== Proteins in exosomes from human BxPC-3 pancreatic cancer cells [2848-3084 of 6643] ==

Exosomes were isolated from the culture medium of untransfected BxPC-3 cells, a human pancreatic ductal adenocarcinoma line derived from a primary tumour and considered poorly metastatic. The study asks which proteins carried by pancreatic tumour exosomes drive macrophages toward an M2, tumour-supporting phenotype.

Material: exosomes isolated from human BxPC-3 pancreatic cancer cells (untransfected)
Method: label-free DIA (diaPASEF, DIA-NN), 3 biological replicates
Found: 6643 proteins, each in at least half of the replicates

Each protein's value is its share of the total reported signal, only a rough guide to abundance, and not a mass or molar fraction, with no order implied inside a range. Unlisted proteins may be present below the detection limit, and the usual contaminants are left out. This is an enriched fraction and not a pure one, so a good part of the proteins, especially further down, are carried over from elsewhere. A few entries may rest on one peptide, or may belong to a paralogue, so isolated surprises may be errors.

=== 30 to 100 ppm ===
AACS, Acetoacetyl-CoA synthetase | annotated in: cytoplasm and cytosol
AASDHPPT, L-aminoadipate-semialdehyde dehydrogenase-phosphopantetheinyl transferase | annotated in: cytoplasm and cytosol
ABCC3, ATP-binding cassette sub-family C member 3 | annotated in: basolateral cell membrane and basal cell membrane
ABHD10, Palmitoyl-protein thioesterase ABHD10, mitochondrial | annotated in: mitochondrion
ABHD12, Lysophosphatidylserine lipase ABHD12 | annotated in: endoplasmic reticulum
ACADS, Short-chain specific acyl-CoA dehydrogenase, mitochondrial | annotated in: mitochondrion
ACOT11, Acyl-coenzyme A thioesterase 11 | annotated in: mitochondrion and cytoplasm
ACSL5, Long-chain-fatty-acid--CoA ligase 5 | annotated in: mitochondrion and endoplasmic reticulum
ACSS2, Acetyl-coenzyme A synthetase, cytoplasmic | annotated in: cytoplasm and cytosol
ACTR1B, Beta-centractin | annotated in: cytoplasm and cytoskeleton
ADAMDEC1, ADAM DEC1 | annotated in: secreted
ADI1, Acireductone dioxygenase | annotated in: cytoplasm and nucleus
ADNP, Activity-dependent neuroprotector homeobox protein | annotated in: nucleus and chromosome
ADSS1, Adenylosuccinate synthetase isozyme 1 | annotated in: cytoplasm
AFG2A, ATPase family gene 2 protein homolog A | annotated in: cytoplasm and mitochondrion
AK6, Adenylate kinase isoenzyme 6 | annotated in: cytoplasm and nucleus
AKT1, RAC-alpha serine/threonine-protein kinase | annotated in: cytoplasm and nucleus
ALDH7A1, Alpha-aminoadipic semialdehyde dehydrogenase | annotated in: cytoplasm and cytosol
ALG5, Dolichyl-phosphate beta-glucosyltransferase | annotated in: endoplasmic reticulum
AP3S2, AP-3 complex subunit sigma-2 | annotated in: Golgi and cytoplasmic vesicle membrane
ARHGAP18, Rho GTPase-activating protein 18 | annotated in: cytoplasm
ARHGAP30, Rho GTPase-activating protein 30 | annotated in: cytoplasmic vesicle
ARMC1, Armadillo repeat-containing protein 1 | annotated in: cytoplasm and mitochondrion
ASPN, Asporin | annotated in: secreted and extracellular space
ATG4B, Cysteine protease ATG4B | annotated in: cytoplasm and cytosol
ATOX1, Copper transport protein ATOX1
ATP1A3, Sodium/potassium-transporting ATPase subunit alpha-3 | annotated in: cell membrane
ATXN2, Ataxin-2 | annotated in: cytoplasm
AUP1, Lipid droplet-regulating VLDL assembly factor AUP1 | annotated in: endoplasmic reticulum and lipid droplet
BAX, Apoptosis regulator BAX | annotated in: mitochondrion and cytoplasm
BID, BH3-interacting domain death agonist | annotated in: cytoplasm and mitochondrion
BIN2, Bridging integrator 2 | annotated in: cytoplasm and cell projection
BIRC6, Dual E2 ubiquitin-conjugating enzyme/E3 ubiquitin-protein ligase BIRC6 | annotated in: Golgi and endosome
BOP1, Ribosome biogenesis protein BOP1 | annotated in: nucleus and nucleolus
BTAF1, TATA-binding protein-associated factor 172 | annotated in: nucleus
CD74, HLA class II histocompatibility antigen gamma chain | annotated in: cell membrane and endoplasmic reticulum
CDK19, Cyclin-dependent kinase 19 | annotated in: cytoplasm and perinuclear region
CDK5RAP3, CDK5 regulatory subunit-associated protein 3 | annotated in: endoplasmic reticulum and cytoplasm
CHD2, Chromodomain-helicase-DNA-binding protein 2 | annotated in: nucleus
CHEK2, Serine/threonine-protein kinase Chk2 | annotated in: nucleus and pml body
CHID1, Chitinase domain-containing protein 1 | annotated in: secreted and lysosome
CHORDC1, Cysteine and histidine-rich domain-containing protein 1
CHP1, Calcineurin B homologous protein 1 | annotated in: nucleus and cytoplasm
CLASP1, CLIP-associating protein 1 | annotated in: cytoplasm and cytoskeleton
COA3, Cytochrome c oxidase assembly factor 3 homolog, mitochondrial | annotated in: mitochondrion
COX7B, Cytochrome c oxidase subunit 7B, mitochondrial | annotated in: mitochondrion
CRP, C-reactive protein | annotated in: secreted
CWF19L1, CWF19-like protein 1
CZIB, CXXC motif containing zinc binding protein
DCAF7, DDB1- and CUL4-associated factor 7 | annotated in: cytoplasm and nucleus
DCTN3, Dynactin subunit 3 | annotated in: cytoplasm and cytoskeleton
DHX30, ATP-dependent RNA helicase DHX30 | annotated in: cytoplasm and mitochondrion
DHX8, ATP-dependent RNA helicase DHX8 | annotated in: nucleus
DMAP1, DNA methyltransferase 1-associated protein 1 | annotated in: nucleus and cytoplasm
DNAJC11, DnaJ homolog subfamily C member 11 | annotated in: mitochondrion
DOCK5, Dedicator of cytokinesis protein 5 | annotated in: cytoplasm and cell membrane
DOCK7, Dedicator of cytokinesis protein 7 | annotated in: cell projection and axon
DPF2, Zinc finger protein ubi-d4 | annotated in: nucleus and cytoplasm
DPP9, Dipeptidyl peptidase 9 | annotated in: cytoplasm and cytosol
DRAP1, Dr1-associated corepressor | annotated in: nucleus
DUS3L, tRNA-dihydrouridine(47) synthase [NAD(P)(+)]-like
ECHDC1, Ethylmalonyl-CoA decarboxylase | annotated in: cytoplasm and cytosol
EDC3, Enhancer of mRNA-decapping protein 3 | annotated in: cytoplasm and p-body
EMC1, ER membrane protein complex subunit 1 | annotated in: endoplasmic reticulum
ERGIC3, Endoplasmic reticulum-Golgi intermediate compartment protein 3 | annotated in: endoplasmic reticulum and Golgi
EXT1, Exostosin-1 | annotated in: Golgi and endoplasmic reticulum
FADS2, Acyl-CoA 6-desaturase | annotated in: endoplasmic reticulum
FAM76B, Protein FAM76B | annotated in: nucleus
FAR1, Fatty acyl-CoA reductase 1 | annotated in: peroxisome
FES, Tyrosine-protein kinase Fes/Fps | annotated in: cytoplasm and cytosol
FGFR1, Fibroblast growth factor receptor 1 | annotated in: cell membrane and nucleus
FRY, Protein furry homolog | annotated in: cytoplasm and cytoskeleton
FUCA1, Tissue alpha-L-fucosidase | annotated in: lysosome
GAA, Lysosomal alpha-glucosidase | annotated in: lysosome
GABARAPL1, Gamma-aminobutyric acid receptor-associated protein-like 1 | annotated in: cytoplasmic vesicle and autophagosome
GALNT1, Polypeptide N-acetylgalactosaminyltransferase 1 | annotated in: Golgi and secreted
GALNT7, N-acetylgalactosaminyltransferase 7 | annotated in: Golgi
GFM1, Elongation factor G, mitochondrial | annotated in: mitochondrion
GFM2, Ribosome-releasing factor 2, mitochondrial | annotated in: mitochondrion
GOLGA8M, Golgin subfamily A member 8M
GOLIM4, Golgi integral membrane protein 4 | annotated in: Golgi and endosome membrane
GPD1, Glycerol-3-phosphate dehydrogenase [NAD(+)], cytoplasmic | annotated in: cytoplasm
GPR107, Protein GPR107 | annotated in: cell membrane and Golgi
GRSF1, G-rich sequence factor 1 | annotated in: mitochondrion and cytoplasm
GSPT2, Eukaryotic peptide chain release factor GTP-binding subunit ERF3B | annotated in: cytoplasm
GSTM2, Glutathione S-transferase Mu 2 | annotated in: cytoplasm
H1-10, Histone H1.10 | annotated in: nucleus and chromosome
HAVCR2, Hepatitis A virus cellular receptor 2 | annotated in: cell membrane and cell junction
HEATR3, HEAT repeat-containing protein 3
HEATR5B, HEAT repeat-containing protein 5B | annotated in: cytoplasm and perinuclear region
HS1BP3, HCLS1-binding protein 3
HSDL2, Hydroxysteroid dehydrogenase-like protein 2 | annotated in: peroxisome and mitochondrion
HSF2BP, Heat shock factor 2-binding protein | annotated in: cytoplasm and chromosome
HSPA4L, Heat shock 70 kDa protein 4L | annotated in: cytoplasm and nucleus
HVCN1, Voltage-gated hydrogen channel 1 | annotated in: cell membrane and apical cell membrane
IFI16, Gamma-interferon-inducible protein 16 | annotated in: nucleus and cytoplasm
ISOC1, Isochorismatase domain-containing protein 1
ITPR1, Inositol 1,4,5-trisphosphate-gated calcium channel ITPR1 | annotated in: endoplasmic reticulum and cytoplasmic vesicle
KCMF1, E3 ubiquitin-protein ligase KCMF1 | annotated in: cytoplasm and late endosome
KIAA0319L, Dyslexia-associated protein KIAA0319-like protein | annotated in: cytoplasmic granule membrane and Golgi
LAMB3, Laminin subunit beta-3 | annotated in: secreted and extracellular space
LANCL2, LanC-like protein 2 | annotated in: nucleus and cytoplasm
LRP5, Low-density lipoprotein receptor-related protein 5 | annotated in: membrane and endoplasmic reticulum
LRRC40, Leucine-rich repeat-containing protein 40
LSM4, U6 snRNA-associated Sm-like protein LSm4 | annotated in: nucleus
LYAR, Cell growth-regulating nucleolar protein | annotated in: nucleus and nucleolus
LYPLAL1, Lysophospholipase-like protein 1 | annotated in: cytoplasm and cytosol
MAN2A1, Alpha-mannosidase 2 | annotated in: Golgi
MAPK9, Mitogen-activated protein kinase 9 | annotated in: cytoplasm and nucleus
MCRIP1, Mapk-regulated corepressor-interacting protein 1 | annotated in: nucleus and cytoplasm
MED17, Mediator of RNA polymerase II transcription subunit 17 | annotated in: nucleus
MED18, Mediator of RNA polymerase II transcription subunit 18 | annotated in: nucleus
MELTF, Melanotransferrin | annotated in: cell membrane
METTL13, eEF1A lysine and N-terminal methyltransferase | annotated in: cytoplasm and nucleus
MPEG1, Macrophage-expressed gene 1 protein | annotated in: cytoplasmic vesicle membrane and cytoplasmic vesicle
MTCH1, Mitochondrial carrier homolog 1 | annotated in: mitochondrion
MTHFD2, Bifunctional methylenetetrahydrofolate dehydrogenase/cyclohydrolase, mitochondrial | annotated in: mitochondrion
MYEF2, Myelin expression factor 2 | annotated in: nucleus
MZT2B, Mitotic-spindle organizing protein 2B | annotated in: cytoplasm and cytoskeleton
NAT1, Arylamine N-acetyltransferase 1 | annotated in: cytoplasm
NBEAL2, Neurobeachin-like protein 2 | annotated in: endoplasmic reticulum
NCK1, SH2/SH3 adapter protein NCK1 | annotated in: cytoplasm and endoplasmic reticulum
NCOA5, Nuclear receptor coactivator 5 | annotated in: nucleus
NDUFA11, NADH dehydrogenase [ubiquinone] 1 alpha subcomplex subunit 11 | annotated in: mitochondrion
NDUFA6, NADH dehydrogenase [ubiquinone] 1 alpha subcomplex subunit 6 | annotated in: mitochondrion
NDUFB3, NADH dehydrogenase [ubiquinone] 1 beta subcomplex subunit 3 | annotated in: mitochondrion
NDUFS1, NADH-ubiquinone oxidoreductase 75 kDa subunit, mitochondrial | annotated in: mitochondrion
NDUFS2, NADH dehydrogenase [ubiquinone] iron-sulfur protein 2, mitochondrial | annotated in: mitochondrion
NEDD8, Ubiquitin-like protein NEDD8 | annotated in: nucleus
NFKB2, Nuclear factor NF-kappa-B p100 subunit | annotated in: nucleus and cytoplasm
NKAP, NF-kappa-B-activating protein | annotated in: nucleus
NOL6, Nucleolar protein 6 | annotated in: nucleus and nucleolus
NT5C2, Cytosolic purine 5'-nucleotidase | annotated in: cytoplasm and cytosol
NUP133, Nuclear pore complex protein Nup133 | annotated in: nucleus and nuclear pore complex
NUP155, Nuclear pore complex protein Nup155 | annotated in: nucleus and nuclear pore complex
NUP160, Nuclear pore complex protein Nup160 | annotated in: nucleus and nuclear pore complex
NUP54, Nucleoporin p54 | annotated in: nucleus and nuclear pore complex
NUP58, Nucleoporin p58/p45 | annotated in: nucleus and nuclear pore complex
OAF, Out at first protein homolog
OCRL, Inositol polyphosphate 5-phosphatase OCRL | annotated in: cytoplasmic vesicle and phagosome membrane
OSBP, Oxysterol-binding protein 1 | annotated in: cytoplasm and cytosol
PAAF1, Proteasomal ATPase-associated factor 1
PAM16, Mitochondrial import inner membrane translocase subunit TIM16 | annotated in: mitochondrion
PDCD11, Protein RRP5 homolog | annotated in: nucleus and nucleolus
PDCD5, Programmed cell death protein 5
PDLIM5, PDZ and LIM domain protein 5 | annotated in: postsynaptic density and presynapse
PIK3AP1, Phosphoinositide 3-kinase adapter protein 1 | annotated in: cytoplasm and cell membrane
PIK3C3, Phosphatidylinositol 3-kinase catalytic subunit type 3 | annotated in: midbody and late endosome
PIK3R4, Phosphoinositide 3-kinase regulatory subunit 4 | annotated in: late endosome and cytoplasmic vesicle
PIN1, Peptidyl-prolyl cis-trans isomerase NIMA-interacting 1 | annotated in: nucleus and cytoplasm
PIP4K2B, Phosphatidylinositol 5-phosphate 4-kinase type-2 beta | annotated in: endoplasmic reticulum and cell membrane
PIP4P2, Type 2 phosphatidylinositol 4,5-bisphosphate 4-phosphatase | annotated in: late endosome membrane and lysosome
PLBD2, Putative phospholipase B-like 2 | annotated in: lysosome
PLXND1, Plexin-D1 | annotated in: cell membrane and cell projection
PML, Protein PML | annotated in: nucleus and nucleoplasm
POGZ, Pogo transposable element with ZNF domain | annotated in: nucleus and chromosome
POLR1D, DNA-directed RNA polymerases I and III subunit RPAC2 | annotated in: nucleus and nucleolus
POP4, Ribonuclease P protein subunit p29 | annotated in: nucleus and nucleolus
PPP1R9B, Neurabin-2 | annotated in: cytoplasm and cytoskeleton
PSMB5, Proteasome subunit beta type-5 | annotated in: cytoplasm and nucleus
PSMD9, 26S proteasome non-ATPase regulatory subunit 9
PSTPIP2, Proline-serine-threonine phosphatase-interacting protein 2 | annotated in: cytoplasm and membrane
PTMS, Parathymosin
PTPN18, Tyrosine-protein phosphatase non-receptor type 18 | annotated in: nucleus and cytoplasm
PTPN2, Tyrosine-protein phosphatase non-receptor type 2 | annotated in: endoplasmic reticulum and nucleus
PYCARD, Apoptosis-associated speck-like protein containing a CARD | annotated in: cytoplasm and inflammasome
PYGM, Glycogen phosphorylase, muscle form
RAB7B, Ras-related protein Rab-7b | annotated in: late endosome and lysosome
RABGAP1L, Rab GTPase-activating protein 1-like | annotated in: cytoplasmic vesicle and early endosome
RAF1, RAF proto-oncogene serine/threonine-protein kinase | annotated in: cytoplasm and cell membrane
RASA4, Ras GTPase-activating protein 4 | annotated in: cytoplasm and cytosol
RASSF2, Ras association domain-containing protein 2 | annotated in: nucleus and cytoplasm
RBM12, RNA-binding protein 12 | annotated in: nucleus
RBM26, RNA-binding protein 26
RCOR3, REST corepressor 3 | annotated in: nucleus
RFC5, Replication factor C subunit 5 | annotated in: nucleus
RGS14, Regulator of G-protein signaling 14 | annotated in: nucleus and pml body
RMDN3, Regulator of microtubule dynamics protein 3 | annotated in: mitochondrion and cytoplasm
RNASEH2C, Ribonuclease H2 subunit C | annotated in: nucleus
RPL26L1, Ribosomal protein uL24-like
RRP1, Ribosomal RNA processing protein 1 homolog A | annotated in: nucleus and nucleolus
S100P, Protein S100-P | annotated in: nucleus and cytoplasm
SAFB2, Scaffold attachment factor B2 | annotated in: cytoplasm and nucleus
SCAMP4, Secretory carrier-associated membrane protein 4 | annotated in: membrane
SESTD1, SEC14 domain and spectrin repeat-containing protein 1
SF3B4, Splicing factor 3B subunit 4 | annotated in: nucleus
SFI1, Protein SFI1 homolog | annotated in: cytoplasm and cytoskeleton
SHARPIN, Sharpin | annotated in: cytoplasm and cytosol
SKAP2, Src kinase-associated phosphoprotein 2 | annotated in: cytoplasm
SLC20A1, Sodium-dependent phosphate transporter 1 | annotated in: cell membrane
SLC35B2, Adenosine 3'-phospho 5'-phosphosulfate transporter 1 | annotated in: Golgi
SNW1, SNW domain-containing protein 1 | annotated in: nucleus
SNX17, Sorting nexin-17 | annotated in: cytoplasm and early endosome
SNX24, Sorting nexin-24 | annotated in: cytoplasmic vesicle membrane
SPAG9, C-Jun-amino-terminal kinase-interacting protein 4 | annotated in: cytoplasm and perinuclear region
SPC24, Kinetochore protein Spc24 | annotated in: nucleus and chromosome
SPTLC1, Serine palmitoyltransferase 1 | annotated in: endoplasmic reticulum
SRSF9, Serine/arginine-rich splicing factor 9 | annotated in: nucleus
SSR1, Translocon-associated protein subunit alpha | annotated in: endoplasmic reticulum
SSR3, Translocon-associated protein subunit gamma | annotated in: endoplasmic reticulum
STAT6, Signal transducer and activator of transcription 6 | annotated in: cytoplasm and nucleus
STT3B, Dolichyl-diphosphooligosaccharide--protein glycosyltransferase subunit STT3B | annotated in: endoplasmic reticulum
STX2, Syntaxin-2 | annotated in: membrane
SUMF2, Inactive C-alpha-formylglycine-generating enzyme 2 | annotated in: endoplasmic reticulum
TATDN1, Deoxyribonuclease TATDN1 | annotated in: nucleus
TBC1D9B, TBC1 domain family member 9B | annotated in: membrane
TBCC, Tubulin-specific chaperone C | annotated in: cytoplasm
TBL3, Transducin beta-like protein 3 | annotated in: nucleus and nucleolus
TFPI2, Tissue factor pathway inhibitor 2 | annotated in: secreted
TK1, Thymidine kinase, cytosolic | annotated in: cytoplasm
TMEM165, Putative divalent cation/proton antiporter TMEM165 | annotated in: Golgi
TMEM205, Transmembrane protein 205 | annotated in: membrane
TPP1, Tripeptidyl-peptidase 1 | annotated in: lysosome and melanosome
TRAPPC5, Trafficking protein particle complex subunit 5 | annotated in: Golgi and endoplasmic reticulum
TRIP13, Pachytene checkpoint protein 2 homolog
TRMT13, tRNA:m(4)X modification enzyme TRM13 homolog
TRMT2A, tRNA (uracil-5-)-methyltransferase homolog A | annotated in: cytoplasm and cytosol
TSFM, Elongation factor Ts, mitochondrial | annotated in: mitochondrion
TTC1, Tetratricopeptide repeat protein 1
TYROBP, TYRO protein tyrosine kinase-binding protein | annotated in: cell membrane
UAP1, UDP-N-acetylhexosamine pyrophosphorylase | annotated in: cytoplasm and cytosol
UBAP2L, Ubiquitin-associated protein 2-like | annotated in: nucleus and chromosome
UBE2D1, Ubiquitin-conjugating enzyme E2 D1 | annotated in: cytoplasm
UFM1, Ubiquitin-fold modifier 1 | annotated in: nucleus and cytoplasm
UHRF1, E3 ubiquitin-protein ligase UHRF1 | annotated in: nucleus
UQCRH, Cytochrome b-c1 complex subunit 6, mitochondrial | annotated in: mitochondrion
UQCRQ, Cytochrome b-c1 complex subunit 8 | annotated in: mitochondrion
VAC14, Protein VAC14 homolog | annotated in: endosome membrane and microsome membrane
VAV3, Guanine nucleotide exchange factor VAV3
VKORC1L1, Vitamin K epoxide reductase complex subunit 1-like protein 1 | annotated in: endoplasmic reticulum
VPS35L, VPS35 endosomal protein-sorting factor-like | annotated in: membrane and endosome
WDR33, pre-mRNA 3' end processing protein WDR33 | annotated in: nucleus
WDR46, WD repeat-containing protein 46 | annotated in: nucleus and nucleolus
WDR6, tRNA (34-2'-O)-methyltransferase regulator WDR6 | annotated in: cytoplasm
XPO5, Exportin-5 | annotated in: nucleus and cytoplasm
ZC3H4, Zinc finger CCCH domain-containing protein 4 | annotated in: chromosome
ZNF22, Zinc finger protein 22 | annotated in: nucleus